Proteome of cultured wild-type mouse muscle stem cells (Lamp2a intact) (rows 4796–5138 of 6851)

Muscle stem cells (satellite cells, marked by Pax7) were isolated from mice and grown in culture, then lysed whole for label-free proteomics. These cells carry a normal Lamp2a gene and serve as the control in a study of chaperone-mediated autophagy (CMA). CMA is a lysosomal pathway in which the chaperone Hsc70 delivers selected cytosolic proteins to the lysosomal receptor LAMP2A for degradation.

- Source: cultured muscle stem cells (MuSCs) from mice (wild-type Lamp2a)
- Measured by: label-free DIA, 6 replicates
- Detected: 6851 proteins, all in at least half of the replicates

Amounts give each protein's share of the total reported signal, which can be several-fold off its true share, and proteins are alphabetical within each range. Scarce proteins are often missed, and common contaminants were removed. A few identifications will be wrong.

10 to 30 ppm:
Abcb1b (ATP-dependent translocase ABCB1); Abhd14b (Putative protein-lysine deacylase ABHD14B); Abhd16a (Phosphatidylserine lipase ABHD16A); Acad10 (Acyl-CoA dehydrogenase family member 10); Acox3 (Peroxisomal acyl-coenzyme A oxidase 3); Add2 (Beta-adducin); Adgb (Androglobin); Adgrl2 (Adhesion G protein-coupled receptor L2); Aldh1a7/Aldh1a1 (Aldehyde dehydrogenase, cytosolic 1); Alpk2 (Alpha-protein kinase 2); Ankmy2 (Ankyrin repeat and MYND domain-containing protein 2); Ankrd10 (Ankyrin repeat domain-containing protein 10); Apbb1 (Amyloid beta precursor protein binding family B member 1); App (Amyloid-beta precursor protein); Aqp1 (Aquaporin-1); Armc10 (Armadillo repeat-containing protein 10); Armcx3 (Armadillo repeat-containing X-linked protein 3); Arrb2 (Beta-arrestin-2); Asap2 (Arf-GAP with SH3 domain, ANK repeat and PH domain-containing protein 2); Atat1 (Alpha-tubulin N-acetyltransferase 1); Atf2 (Cyclic AMP-dependent transcription factor ATF-2); Atg12 (Ubiquitin-like protein ATG12); Atg4a (Cysteine protease ATG4A); Atp11a (Phospholipid-transporting ATPase IH); Atp2b4 (Plasma membrane calcium-transporting ATPase 4); Atpaf2 (ATP synthase mitochondrial F1 complex assembly factor 2); Bag4 (BAG family molecular chaperone regulator 4); Bcar3 (Breast cancer anti-estrogen resistance protein 3 homolog); Bcl2l1 (Bcl-2-like protein 1); Bloc1s4 (Biogenesis of lysosome-related organelles complex 1 subunit 4).
Braf (Serine/threonine-protein kinase B-raf); Brd8 (Bromodomain-containing protein 8); Brpf1 (Peregrin); Brwd1 (Bromodomain and WD repeat-containing protein 1); Camkk1 (Calcium/calmodulin-dependent protein kinase kinase 1); Card19 (Caspase recruitment domain-containing protein 19); Caskin2 (Caskin-2); Cav3 (Caveolin-3); Ccdc186 (Coiled-coil domain-containing protein 186); Cdan1 (Codanin-1); Cdk17 (Cyclin-dependent kinase 17); Cdk6 (Cyclin-dependent kinase 6); Cdyl (Chromodomain Y-like protein); Chd8 (Chromodomain-helicase-DNA-binding protein 8); Chst14 (Carbohydrate sulfotransferase 14); Cnot8 (CCR4-NOT transcription complex subunit 8); Cog3 (Conserved oligomeric Golgi complex subunit 3); Col6a1 (Collagen alpha-1(VI) chain); Commd9 (COMM domain-containing protein 9); Coprs (Coordinator of PRMT5 and differentiation stimulator); Cops7b (COP9 signalosome complex subunit 7b); Coq9 (Ubiquinone biosynthesis protein COQ9, mitochondrial); Crebbp (Histone lysine acetyltransferase CREBBP); Csnk1e (Casein kinase I isoform epsilon); Cuedc1 (CUE domain-containing protein 1); Cwc25 (Pre-mRNA-splicing factor CWC25 homolog); Cyth2 (Cytohesin-2); Dars2 (Aspartate--tRNA ligase, mitochondrial); Dcaf6 (DDB1- and CUL4-associated factor 6); Dctd (Deoxycytidylate deaminase).
Ddr2 (Discoidin domain-containing receptor 2); Dhodh (Dihydroorotate dehydrogenase (quinone), mitochondrial); Dhrs7 (Dehydrogenase/reductase SDR family member 7); Dmxl1 (DmX-like protein 1); Dnajb5 (DnaJ homolog subfamily B member 5); Dnajc24 (DnaJ homolog subfamily C member 24); Dock11 (Dedicator of cytokinesis protein 11); Dock6 (Dedicator of cytokinesis protein 6); Dok7 (Protein Dok-7); Dph1 (2-(3-amino-3-carboxypropyl)histidine synthase subunit 1); Drosha (Ribonuclease 3); DSCC1 (Sister chromatid cohesion protein DCC1); Dstyk (Dual serine/threonine and tyrosine protein kinase); Dtd2 (D-aminoacyl-tRNA deacylase 2); Dxo (Decapping and exoribonuclease protein); E0CYV9 (Uncharacterized protein C4orf54 homolog); Eaf1 (ELL-associated factor 1); Ecsit (Evolutionarily conserved signaling intermediate in Toll pathway, mitochondrial); Ehd3 (EH domain-containing protein 3); Eif4ebp1 (Eukaryotic translation initiation factor 4E-binding protein 1); Eif4ebp2 (Eukaryotic translation initiation factor 4E-binding protein 2); Emilin1 (EMILIN-1); ENSEMBL:ENSBTAP00000006074; ENSEMBL:ENSBTAP00000023055; Eogt (EGF domain-specific O-linked N-acetylglucosamine transferase); Ephb4 (Ephrin type-B receptor 4); Ephb6 (Ephrin type-B receptor 6); Epn1 (Epsin-1); Erap1 (Endoplasmic reticulum aminopeptidase 1); Exoc6b (Exocyst complex component 6B).
Fam133b (Protein FAM133B); Fam234a (Protein FAM234A); Fanci (Fanconi anemia group I protein homolog); Fbxl8 (F-box/LRR-repeat protein 8); Fdx1 (Adrenodoxin, mitochondrial); Fgfr4 (Fibroblast growth factor receptor 4); Fnbp1 (Formin-binding protein 1); Focad (Focadhesin); Foxc2 (Forkhead box protein C2); Fuca1 (Tissue alpha-L-fucosidase); Fyco1 (FYVE and coiled-coil domain-containing protein 1); Fyn (Tyrosine-protein kinase Fyn); Galnt7 (N-acetylgalactosaminyltransferase 7); Gemin2 (Gem-associated protein 2); Ghdc (GH3 domain-containing protein); Gigyf1 (GRB10-interacting GYF protein 1); Gins3 (DNA replication complex GINS protein PSF3); Glce (D-glucuronyl C5-epimerase); Gmpr (GMP reductase 1); Golm2 (Protein GOLM2); Gpatch8 (G patch domain-containing protein 8); Gpd1l (Glycerol-3-phosphate dehydrogenase 1-like protein); Gramd1b (Protein Aster-B); Gripap1 (GRIP1-associated protein 1); Gstz1 (Maleylacetoacetate isomerase); Haus8 (HAUS augmin-like complex subunit 8); Hcfc2 (Host cell factor 2); Hgh1 (Protein HGH1 homolog); Hira (Protein HIRA); Hmgcl (Hydroxymethylglutaryl-CoA lyase, mitochondrial).
Hspb3 (Heat shock protein beta-3); Hspbap1 (HSPB1-associated protein 1); Htt (Huntingtin); Ing4 (Inhibitor of growth protein 4); Inip (SOSS complex subunit C); Inpp5b (Type II inositol 1,4,5-trisphosphate 5-phosphatase); Irgm1 (Immunity-related GTPase family M protein 1); Irs2 (Insulin receptor substrate 2); Isca1 (Iron-sulfur cluster assembly 1 homolog, mitochondrial); Iscu (Iron-sulfur cluster assembly enzyme ISCU); Itpr2 (Inositol 1,4,5-trisphosphate-gated calcium channel ITPR2); Jade3 (Protein Jade-3); Jak1 (Tyrosine-protein kinase JAK1); Kdm1b (Lysine-specific histone demethylase 1B); Kdm5c (Lysine-specific demethylase 5C); Kiaa0319l (Dyslexia-associated protein KIAA0319-like protein); Kif1c (Kinesin-like protein KIF1C); Kif26a (Kinesin-like protein KIF26A); Klc4 (Kinesin light chain 4); Klhl11 (Kelch-like protein 11); Kmt2d (Histone-lysine N-methyltransferase 2D); Kyat1 (Kynurenine--oxoglutarate transaminase 1); Kyat3 (Kynurenine--oxoglutarate transaminase 3); L3hypdh (Trans-L-3-hydroxyproline dehydratase); Lactb (Serine beta-lactamase-like protein LACTB, mitochondrial); Lats1 (Serine/threonine-protein kinase LATS1); Lgals8 (Galectin-8); Lin9 (Protein lin-9 homolog); Lpin2 (Phosphatidate phosphatase LPIN2); Lrrc7/Erbin (Leucine-rich repeat-containing protein 7).
Lrrk1 (Leucine-rich repeat serine/threonine-protein kinase 1); Mafg (Transcription factor MafG); Magi3 (Membrane-associated guanylate kinase, WW and PDZ domain-containing protein 3); Map3k3 (Mitogen-activated protein kinase kinase kinase 3); Map3k4 (Mitogen-activated protein kinase kinase kinase 4); Mdp1 (Magnesium-dependent phosphatase 1); Med30 (Mediator of RNA polymerase II transcription subunit 30); Med8 (Mediator of RNA polymerase II transcription subunit 8); Mef2a (Myocyte-specific enhancer factor 2A); Mef2d (Myocyte-specific enhancer factor 2D); Mettl14 (N(6)-adenosine-methyltransferase non-catalytic subunit METTL14); Mettl21A (Protein N-lysine methyltransferase METTL21A); Mex3b (RNA-binding protein MEX3B); Mga (MAX gene-associated protein); Mgat1 (Alpha-1,3-mannosyl-glycoprotein 2-beta-N-acetylglucosaminyltransferase); Mical3 ([F-actin]-monooxygenase MICAL3); Mier1 (Mesoderm induction early response protein 1); Mmtag2 (Multiple myeloma tumor-associated protein 2 homolog); Mob3a (MOB kinase activator 3A); Mpg (DNA-3-methyladenine glycosylase); Mrpl35 (Large ribosomal subunit protein bL35m); Msra (Mitochondrial peptide methionine sulfoxide reductase); Mtmr12 (Myotubularin-related protein 12); Mtss2 (Protein MTSS 2); Myo7a (Unconventional myosin-VIIa); N4bp1 (NEDD4-binding protein 1); Naa16 (N-alpha-acetyltransferase 16, NatA auxiliary subunit); Nav3 (Neuron navigator 3); Ncor1 (Nuclear receptor corepressor 1); Ndrg1 (Protein NDRG1).
Ndufa6 (NADH dehydrogenase [ubiquinone] 1 alpha subcomplex subunit 6); Nek1 (Serine/threonine-protein kinase Nek1); Neu1 (Sialidase-1); Nfib (Nuclear factor 1 B-type); Nid2 (Nidogen-2); Nol12 (Nucleolar protein 12); Notch1 (Neurogenic locus notch homolog protein 1); Nprl3 (GATOR1 complex protein NPRL3); Nr2c2 (Nuclear receptor subfamily 2 group C member 2); Nsun5 (28S rRNA (cytosine-C(5))-methyltransferase); Nt5dc3 (5'-nucleotidase domain-containing protein 3); Nudt4 (Diphosphoinositol polyphosphate phosphohydrolase 2); Numb (Protein numb homolog); Oard1 (ADP-ribose glycohydrolase OARD1); Orc6 (Origin recognition complex subunit 6); P4ha2 (Prolyl 4-hydroxylase subunit alpha-2); Pacs2 (Phosphofurin acidic cluster sorting protein 2); Paip2 (Polyadenylate-binding protein-interacting protein 2); Pam (Peptidyl-glycine alpha-amidating monooxygenase); Pank2 (Pantothenate kinase 2, mitochondrial); Pank4 (4'-phosphopantetheine phosphatase); Pard6g (Partitioning defective 6 homolog gamma); Pccb (Propionyl-CoA carboxylase beta chain, mitochondrial); Pdia5 (Protein disulfide-isomerase A5); Peak1 (Inactive tyrosine-protein kinase PEAK1); Phospho2 (Pyridoxal phosphate phosphatase PHOSPHO2); Pik3ca (Phosphatidylinositol 4,5-bisphosphate 3-kinase catalytic subunit alpha isoform); Pisd (Phosphatidylserine decarboxylase proenzyme, mitochondrial); Plcd1 (1-phosphatidylinositol 4,5-bisphosphate phosphodiesterase delta-1); Pomgnt1 (Protein O-linked-mannose beta-1,2-N-acetylglucosaminyltransferase 1).
Pomt2 (Protein O-mannosyl-transferase 2); Pop4 (Ribonuclease P protein subunit p29); Ppcs (Phosphopantothenate--cysteine ligase); Ppip5k2 (Inositol hexakisphosphate and diphosphoinositol-pentakisphosphate kinase 2); Ppp2r5a (Serine/threonine-protein phosphatase 2A 56 kDa regulatory subunit alpha isoform); Pptc7 (Protein phosphatase PTC7 homolog); Prkd3 (Serine/threonine-protein kinase D3); Prr11 (Proline-rich protein 11); Psmg3 (Proteasome assembly chaperone 3); Ptp4a2/Ptp4a1 (Protein tyrosine phosphatase type IVA 2); Pus7l (Pseudouridylate synthase PUS7L); Q8R3C1 (Uncharacterized protein C2orf42 homolog); Rad51 (DNA repair protein RAD51 homolog 1); Rai1 (Retinoic acid-induced protein 1); Rb1 (Retinoblastoma-associated protein); Rbm33 (RNA-binding protein 33); Rbm45 (RNA-binding protein 45); Rbpms2 (RNA-binding protein with multiple splicing 2); Rcn3 (Reticulocalbin-3); Rcor2 (REST corepressor 2); Rgs10 (Regulator of G-protein signaling 10); Rictor (Rapamycin-insensitive companion of mTOR); Rnpc3 (RNA-binding region-containing protein 3); rp9 (Retinitis pigmentosa 9 protein homolog); Rpap2 (Putative RNA polymerase II subunit B1 CTD phosphatase Rpap2); Rufy1 (RUN and FYVE domain-containing protein 1); Rxra (Retinoic acid receptor RXR-alpha); Scfd2 (Sec1 family domain-containing protein 2); Sec14l2 (SEC14-like protein 2); Selenot (Thioredoxin reductase-like selenoprotein T).
Senp1 (Sentrin-specific protease 1); Septin6 (Septin-6); Serhl (Serine hydrolase-like protein); Sesn2 (Sestrin-2); Sin3b (Paired amphipathic helix protein Sin3b); Sipa1 (Signal-induced proliferation-associated protein 1); Sirt6 (NAD-dependent protein deacylase sirtuin-6); Ska3 (SKA complex subunit 3); Skt (Sickle tail protein); Slc15a4 (Solute carrier family 15 member 4); Slc33a1 (Acetyl-coenzyme A transporter 1); Slc35b1 (Solute carrier family 35 member B1); Slc38a10 (Solute carrier family 38 member 10); Slc39a11 (Zinc transporter ZIP11); Slc39a7 (Zinc transporter SLC39A7); Slc9a6 (Sodium/hydrogen exchanger 6); Smarcal1 (SWI/SNF-related matrix-associated actin-dependent regulator of chromatin subfamily A-like protein 1); Smpd2 (Sphingomyelin phosphodiesterase 2); Snap29 (Synaptosomal-associated protein 29); Spc25 (Kinetochore protein Spc25); Stard13 (StAR-related lipid transfer protein 13); Stard7 (StAR-related lipid transfer protein 7, mitochondrial); Stat5b (Signal transducer and activator of transcription 5B); Stk38l (Serine/threonine-protein kinase 38-like); Stxbp3 (Syntaxin-binding protein 3); Suds3 (Sin3 histone deacetylase corepressor complex component SDS3); Surf1 (Surfeit locus protein 1); Taf1 (Transcription initiation factor TFIID subunit 1); Tank (TRAF family member-associated NF-kappa-B activator); Tars2 (Threonine--tRNA ligase, mitochondrial).
Tatdn1 (Deoxyribonuclease TATDN1); Tbp (TATA-box-binding protein); Tdrd7 (Tudor domain-containing protein 7); Tep1 (Telomerase protein component 1); Terf1 (Telomeric repeat-binding factor 1); Terf2ip (Telomeric repeat-binding factor 2-interacting protein 1); Tex30 (Testis-expressed protein 30); Tgoln1 (Trans-Golgi network integral membrane protein 1); Tmbim6 (Bax inhibitor 1); Tmem132a (Transmembrane protein 132A); Tmem167a (Protein kish-A); Tmem30a (Cell cycle control protein 50A); Tmem47 (Transmembrane protein 47); Tmod1 (Tropomodulin-1); Tnip1 (TNFAIP3-interacting protein 1); Tnrc6c (Trinucleotide repeat-containing gene 6C protein); Tpst2 (Protein-tyrosine sulfotransferase 2); Trafd1 (TRAF-type zinc finger domain-containing protein 1); Trappc2 (Trafficking protein particle complex subunit 2); Trnau1ap (tRNA selenocysteine 1-associated protein 1); Trp53i11 (Tumor protein p53-inducible protein 11); Tsc1 (Hamartin); Tsen54 (tRNA-splicing endonuclease subunit Sen54); Tspan31 (Tetraspanin-31); Tsr3 (18S rRNA aminocarboxypropyltransferase); Ttc9c (Tetratricopeptide repeat protein 9C); Tti2 (TELO2-interacting protein 2); Ttl (Tubulin--tyrosine ligase); Ttpal (Alpha-tocopherol transfer protein-like); Tulp3 (Tubby-related protein 3).
Twnk (Twinkle mtDNA helicase); Ubxn6 (UBX domain-containing protein 6); Uimc1 (BRCA1-A complex subunit RAP80); Uqcc2 (Ubiquinol-cytochrome c reductase complex assembly factor 2); Uqcr10 (Cytochrome b-c1 complex subunit 9); Uqcrb (Cytochrome b-c1 complex subunit 7); Usp1 (Ubiquitin carboxyl-terminal hydrolase 1); Usp25 (Ubiquitin carboxyl-terminal hydrolase 25); Usp36 (Ubiquitin carboxyl-terminal hydrolase 36); Vps33b (Vacuolar protein sorting-associated protein 33B); Vps37b (Vacuolar protein sorting-associated protein 37B); Wdr47 (WD repeat-containing protein 47); Wdr59 (GATOR2 complex protein WDR59); Wdr73 (Integrator complex assembly factor WDR73); Wdr89 (WD repeat-containing protein 89); Xpc (DNA repair protein complementing XP-C cells homolog); Zc3h13 (Zinc finger CCCH domain-containing protein 13); Zcchc24 (Zinc finger CCHC domain-containing protein 24); Zdhhc6 (Palmitoyltransferase ZDHHC6); Zfand1 (AN1-type zinc finger protein 1); Zfyve1 (Zinc finger FYVE domain-containing protein 1); Zmat3 (Zinc finger matrin-type protein 3); Zmym3 (Zinc finger MYM-type protein 3); Znf462 (Zinc finger protein 462); Znhit1 (Zinc finger HIT domain-containing protein 1).

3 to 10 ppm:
Arhgap24 (Rho GTPase-activating protein 24); Brd7 (Bromodomain-containing protein 7); Bud13 (BUD13 homolog); Cfap418 (Cilia- and flagella-associated protein 418); Cuedc2 (CUE domain-containing protein 2); Endog (Endonuclease G, mitochondrial); Fam234b (Protein FAM234B); Haus3 (HAUS augmin-like complex subunit 3); Il6st (Interleukin-6 receptor subunit beta); Kat2a (Histone acetyltransferase KAT2A); Pagr1a (PAXIP1-associated glutamate-rich protein 1A); Phrf1 (PHD and RING finger domain-containing protein 1).
Poglut3 (Protein O-glucosyltransferase 3); Rgl2 (Ral guanine nucleotide dissociation stimulator-like 2); Synrg (Synergin gamma); Tmed1 (Transmembrane emp24 domain-containing protein 1); Xpnpep3 (Xaa-Pro aminopeptidase 3); Znf830 (Zinc finger protein 830).